## L37AY40A mutant anastellin versus no treatment: conditioned medium of human coronary artery smooth muscle cells (rows 1–134 of 268)

Anastellin is a recombinant fragment of fibronectin's first type III module that promotes fibronectin polymerisation. Its L37AY40A double mutant lacks this ability but still alters fibronectin in established matrix. Primary human coronary artery smooth muscle cells in serum-free basal medium were exposed to 30 µM of the mutant for 24 hours or left untreated. The mutant was removed from the medium by nickel affinity capture of its histidine tag before the secreted proteins were compared.

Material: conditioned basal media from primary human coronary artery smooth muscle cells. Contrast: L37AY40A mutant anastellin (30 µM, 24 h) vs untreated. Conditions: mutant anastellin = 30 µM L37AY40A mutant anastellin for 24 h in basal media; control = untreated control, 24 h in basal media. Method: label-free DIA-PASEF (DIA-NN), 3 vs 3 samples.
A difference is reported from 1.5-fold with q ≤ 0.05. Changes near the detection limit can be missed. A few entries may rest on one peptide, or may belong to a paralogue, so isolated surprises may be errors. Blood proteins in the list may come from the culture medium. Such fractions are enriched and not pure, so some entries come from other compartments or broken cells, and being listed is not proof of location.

Of 722 proteins tested, 123 were higher and 145 lower in “mutant anastellin” than in “control”.

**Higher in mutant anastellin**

| Gene | Name | Factor | Consistent replicates | q |
| --- | --- | --- | --- | --- |
| CXCL6 | C-X-C motif chemokine 6 | 32-fold | 3/3 | 1e-06 |
| CXCL1 | Growth-regulated alpha protein | 15-fold | 3/3 | 8e-07 |
| THBS1 | Thrombospondin-1 | 14-fold | 3/3 | 2e-08 |
| THBS2 | Thrombospondin-2 | 7.5-fold | 3/3 | 2e-06 |
| IGFBP7 | Insulin-like growth factor-binding protein 7 | 6.6-fold | 3/3 | 2e-05 |
| B2M | Beta-2-microglobulin | 6.3-fold | 3/3 | 0.0005 |
| CSF3 | Granulocyte colony-stimulating factor | 5.8-fold | 3/3 | 0.0006 |
| CXCL5 | C-X-C motif chemokine 5 | 5.1-fold | 3/3 | 0.0002 |
| PAMR1 | Inactive serine protease PAMR1 | 4.9-fold | 3/3 | 2e-05 |
| SERPING1 | Plasma protease C1 inhibitor | 4.9-fold | 3/3 | 1e-05 |
| TIMP1 | Metalloproteinase inhibitor 1 | 4.7-fold | 3/3 | 5e-06 |
| SEMA7A | Semaphorin-7A | 4.6-fold | 3/3 | 0.001 |
| C3 | Complement C3 | 4.5-fold | 3/3 | 5e-06 |
| SERPINE2 | Glia-derived nexin | 4.5-fold | 3/3 | 5e-05 |
| IL6 | Interleukin-6 | 4.3-fold | 3/3 | 2e-06 |
| COL3A1 | Collagen alpha-1(III) chain | 4.3-fold | 3/3 | 2e-06 |
| COL4A1 | Collagen alpha-1(IV) chain | 4.2-fold | 3/3 | 0.0001 |
| FSTL1 | Follistatin-related protein 1 | 4.1-fold | 3/3 | 5e-06 |
| COL1A2 | Collagen alpha-2(I) chain | 4.1-fold | 3/3 | 6e-06 |
| COL6A2 | Collagen alpha-2(VI) chain | 4-fold | 3/3 | 2e-06 |
| PCOLCE | Procollagen C-endopeptidase enhancer 1 | 4-fold | 3/3 | 7e-06 |
| SPARC | SPARC | 4-fold | 3/3 | 3e-06 |
| C1R | Complement C1r subcomponent | 3.9-fold | 3/3 | 7e-06 |
| PXDN | Peroxidasin homolog | 3.8-fold | 3/3 | 5e-05 |
| FBN1 | Fibrillin-1 | 3.7-fold | 3/3 | 2e-05 |
| CCN2 | CCN family member 2 | 3.6-fold | 3/3 | 1e-05 |
| IGFBP6 | Insulin-like growth factor-binding protein 6 | 3.6-fold | 3/3 | 5e-05 |
| CSTB | Cystatin-B | 3.6-fold | 3/3 | 0.001 |
| CDH6 | Cadherin-6 | 3.5-fold | 3/3 | 0.005 |
| COL6A3 | Collagen alpha-3(VI) chain | 3.5-fold | 3/3 | 4e-06 |
| CALU | Calumenin | 3.4-fold | 3/3 | 7e-05 |
| IGF2R | Cation-independent mannose-6-phosphate receptor | 3.4-fold | 3/3 | 2e-05 |
| CST3 | Cystatin-C | 3.4-fold | 3/3 | 1e-05 |
| CALD1 | Caldesmon | 3.3-fold | 3/3 | 0.01 |
| CLSTN1 | Calsyntenin-1 | 3.3-fold | 3/3 | 0.0006 |
| TFPI2 | Tissue factor pathway inhibitor 2 | 3.3-fold | 3/3 | 0.0001 |
| SERPINA9 | Serpin A9 | 3.2-fold | 3/3 | 0.003 |
| PLOD1 | Procollagen-lysine,2-oxoglutarate 5-dioxygenase 1 | 3.1-fold | 3/3 | 1e-05 |
| COL1A1 | Collagen alpha-1(I) chain | 3-fold | 3/3 | 5e-06 |
| CDH11 | Cadherin-11 | 3-fold | 3/3 | 0.006 |
| CXCL3/CXCL2 | C-X-C motif chemokine 3 | 2.9-fold | 3/3 | 0.005 |
| CDH2 | Cadherin-2 | 2.9-fold | 3/3 | 7e-05 |
| AK1 | Adenylate kinase isoenzyme 1 | 2.8-fold | 3/3 | 0.004 |
| CORO1C | Coronin-1C | 2.7-fold | 3/3 | 0.01 |
| TPP1 | Tripeptidyl-peptidase 1 | 2.7-fold | 3/3 | 0.007 |
| TIMP2 | Metalloproteinase inhibitor 2 | 2.7-fold | 3/3 | 2e-05 |
| BMP1 | Bone morphogenetic protein 1 | 2.7-fold | 3/3 | 0.02 |
| COL4A2 | Collagen alpha-2(IV) chain | 2.7-fold | 3/3 | 0.0002 |
| ECM1 | Extracellular matrix protein 1 | 2.7-fold | 3/3 | 0.0001 |
| SH3BGRL3 | SH3 domain-binding glutamic acid-rich-like protein 3 | 2.6-fold | 3/3 | 9e-05 |
| QSOX1 | Sulfhydryl oxidase 1 | 2.6-fold | 3/3 | 0.001 |
| DAG1 | Dystroglycan 1 | 2.6-fold | 3/3 | 0.006 |

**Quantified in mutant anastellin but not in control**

| Gene | Name | Replicates detected |
| --- | --- | --- |
| CFB | Complement factor B | 3/3 |
| CXCL10 | C-X-C motif chemokine 10 | 3/3 |
| CCL2 | C-C motif chemokine 2 | 3/3 |
| GCDH | Glutaryl-CoA dehydrogenase, mitochondrial | 3/3 |
| CFH | Complement factor H | 3/3 |
| CCL8 | C-C motif chemokine 8 | 3/3 |

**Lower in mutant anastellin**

| Gene | Description | Factor | Consistent replicates | q |
| --- | --- | --- | --- | --- |
| DCN | Decorin | 93-fold | 2/2 | 8e-07 |
| SPOCK1 | Testican-1 | 39-fold | 2/2 | 7e-06 |
| RPL12 | Large ribosomal subunit protein uL11 | 9.9-fold | 2/2 | 0.0003 |
| TUBA3E/TUBA3C/TUBA1A/… | Tubulin alpha-3E chain | 8.2-fold | 3/3 | 6e-06 |
| RPLP0 | Large ribosomal subunit protein uL10 | 7.4-fold | 3/3 | 0.003 |
| TUBB3/TUBB6 | Tubulin beta-3 chain | 7-fold | 2/2 | 0.0003 |
| TCP1 | T-complex protein 1 subunit alpha | 6.3-fold | 3/3 | 0.0002 |
| RPS5 | Small ribosomal subunit protein uS7 | 6.1-fold | 3/3 | 0.001 |
| ANXA6 | Annexin A6 | 6-fold | 3/3 | 6e-05 |
| VCAN | Versican core protein | 5.5-fold | 3/3 | 6e-07 |
| TUBB4B/TUBB4A/TUBB | Tubulin beta-4B chain | 5-fold | 3/3 | 1e-05 |
| GPC1 | Glypican-1 | 5-fold | 2/2 | 7e-05 |
| APP | Amyloid-beta precursor protein | 4.9-fold | 3/3 | 0.002 |
| CCT4 | T-complex protein 1 subunit delta | 4.8-fold | 2/2 | 0.005 |
| SSR1 | Translocon-associated protein subunit alpha | 4.6-fold | 2/2 | 0.04 |
| MVP | Major vault protein | 4.6-fold | 3/3 | 0.001 |
| TUBA1B/TUBA1A/TUBA1C | Tubulin alpha-1B chain | 4.6-fold | 3/3 | 8e-05 |
| NID2 | Nidogen-2 | 4.5-fold | 3/3 | 0.001 |
| RPLP2 | Large ribosomal subunit protein P2 | 4.5-fold | 3/3 | 0.0005 |
| RTN4 | Reticulon-4 | 4.2-fold | 3/3 | 0.005 |
| VCP | Transitional endoplasmic reticulum ATPase | 4.1-fold | 3/3 | 1e-05 |
| CCT3 | T-complex protein 1 subunit gamma | 3.9-fold | 2/2 | 0.01 |
| RHOC | Rho-related GTP-binding protein RhoC | 3.8-fold | 2/2 | 0.01 |
| CCT8 | T-complex protein 1 subunit theta | 3.8-fold | 3/3 | 6e-05 |
| HNRNPC/HNRNPCL2/HNRNPCL3/… | Heterogeneous nuclear ribonucleoproteins C1/C2 | 3.6-fold | 2/2 | 0.005 |
| RPSA | Small ribosomal subunit protein uS2 | 3.6-fold | 3/3 | 0.003 |
| ATP1A3/ATP1A1/ATP1A2/… | Sodium/potassium-transporting ATPase subunit alpha-3 | 3.5-fold | 3/3 | 0.0002 |
| ALDH7A1 | Alpha-aminoadipic semialdehyde dehydrogenase | 3.4-fold | 2/2 | 0.04 |
| ANXA11 | Annexin A11 | 3.4-fold | 2/2 | 0.03 |
| CANX | Calnexin | 3.3-fold | 2/2 | 0.009 |
| RAB1B/RAB13/RAB1C/… | Ras-related protein Rab-1B | 3.1-fold | 3/3 | 0.001 |
| RHOQ/RHOJ/RAC2/… | Rho-related GTP-binding protein RhoQ | 3-fold | 3/3 | 0.005 |
| EHD4 | EH domain-containing protein 4 | 3-fold | 2/2 | 0.01 |
| CLTCL1/CLTC | Clathrin heavy chain 2 | 3-fold | 3/3 | 7e-05 |
| GNAO1/GNAI2/GNAI1/… | Guanine nucleotide-binding protein G(o) subunit alpha | 3-fold | 3/3 | 2e-05 |
| H4C1 | Histone H4 | 3-fold | 3/3 | 2e-05 |
| BASP1 | Brain acid soluble protein 1 | 3-fold | 3/3 | 0.0004 |
| RHOB/RHOA/RHOC | Rho-related GTP-binding protein RhoB | 2.9-fold | 3/3 | 0.004 |
| SLC1A5 | Neutral amino acid transporter B(0) | 2.9-fold | 3/3 | 0.005 |
| AKAP12 | A-kinase anchor protein 12 | 2.8-fold | 2/2 | 0.04 |
| ANXA1 | Annexin A1 | 2.8-fold | 3/3 | 0.0001 |
| NID1 | Nidogen-1 | 2.8-fold | 3/3 | 0.01 |
| RAB5A/RAB5B/RAB5C | Ras-related protein Rab-5A | 2.7-fold | 3/3 | 0.003 |
| PKP1 | Plakophilin-1 | 2.7-fold | 3/3 | 0.02 |
| PABPC1/PABPC3 | Polyadenylate-binding protein 1 | 2.7-fold | 2/2 | 0.02 |
| SLC3A2 | Amino acid transporter heavy chain SLC3A2 | 2.7-fold | 3/3 | 0.01 |
| ANXA2/ANXA2P2 | Annexin A2 | 2.6-fold | 3/3 | 2e-05 |
| GNA11/GNA14/GNAQ | Guanine nucleotide-binding protein subunit alpha-11 | 2.6-fold | 3/3 | 0.001 |
| SETSIP/SET | Protein SETSIP | 2.6-fold | 3/3 | 0.002 |
| HSP90B1 | Endoplasmin | 2.6-fold | 3/3 | 5e-05 |
| GNAI2 | Guanine nucleotide-binding protein G(i) subunit alpha-2 | 2.6-fold | 3/3 | 0.004 |
| ATP2B3 | Plasma membrane calcium-transporting ATPase 3 | 2.6-fold | 2/2 | 0.01 |

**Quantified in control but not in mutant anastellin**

| Gene | Protein name | Replicates detected |
| --- | --- | --- |
| SDC4 | Syndecan-4 | 3/3 |
| SRPX | Sushi repeat-containing protein SRPX | 3/3 |
| RPS8 | Small ribosomal subunit protein eS8 | 3/3 |
| SRPX2 | Sushi repeat-containing protein SRPX2 | 3/3 |
| PSMC5/AFG2A | 26S proteasome regulatory subunit 8 | 3/3 |
| RPL27A | Large ribosomal subunit protein uL15 | 3/3 |
| RPL7 | Large ribosomal subunit protein uL30 | 3/3 |
| RPS16 | Small ribosomal subunit protein uS9 | 3/3 |
| RPS18 | Small ribosomal subunit protein uS13 | 3/3 |
| CCT7 | T-complex protein 1 subunit eta | 3/3 |
| SLC25A5 | ADP/ATP translocase 2 | 3/3 |
| RPL30 | Large ribosomal subunit protein eL30 | 3/3 |
| RO60 | RNA-binding protein RO60 | 3/3 |
| TNPO1 | Transportin-1 | 3/3 |
| RPL18A | Large ribosomal subunit protein eL20 | 3/3 |
| P3H1 | Prolyl 3-hydroxylase 1 | 3/3 |
| RPS23 | Small ribosomal subunit protein uS12 | 3/3 |
| APLP2 | Amyloid beta precursor like protein 2 | 3/3 |
| PSMC1 | 26S proteasome regulatory subunit 4 | 3/3 |
| TGM2 | Protein-glutamine gamma-glutamyltransferase 2 | 3/3 |
| RPS26 | Small ribosomal subunit protein eS26 | 3/3 |
| ANP32E | Acidic leucine-rich nuclear phosphoprotein 32 family member E | 3/3 |
| ATP5F1A | ATP synthase F(1) complex subunit alpha, mitochondrial | 3/3 |
| ESM1 | Endothelial cell-specific molecule 1 | 3/3 |

Chemokines CXCL1, CXCL5 and CXCL6, interleukin-6 and complement components rise, and CCL2, CCL8 and CXCL10 were detected only with the mutant. Thrombospondin-1 and -2 rise sharply, as do several collagens (I, III, IV, VI), peroxidasin and fibrillin-1. Decorin and testican-1 fall steeply, and ribosomal proteins, chaperonin subunits and tubulins are lower, which may reflect less release of cell contents into the medium rather than changes in secretion.